Title: SPBC16D10.01c (Probable assembly chaperone of rpl4), Schizosaccharomyces pombe

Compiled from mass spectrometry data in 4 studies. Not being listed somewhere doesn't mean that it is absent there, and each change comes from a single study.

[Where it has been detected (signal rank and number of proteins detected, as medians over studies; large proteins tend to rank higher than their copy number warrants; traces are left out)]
  cultured cells; #1300 of 3000 (2 studies, 1100 to 1500)

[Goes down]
  Schizosaccharomyces pombe whole-cell lysates | phosphate-free medium for 4 h vs before starvation | 1.5x
  Schizosaccharomyces pombe whole-cell lysates | phosphate-free medium for 8 h vs before starvation | 1.8x
  Schizosaccharomyces pombe whole-cell lysates | phosphate-free medium for 12 h vs before starvation | 2.1x
  Schizosaccharomyces pombe whole-cell lysates | phosphate-free medium for 24 h vs before starvation | 2.2x
  culture medium of Schizosaccharomyces pombe cells grown in defined synthetic medium for 12 h | phosphate starvation for 12 h vs phosphate-replete medium | 1.6x (n=3)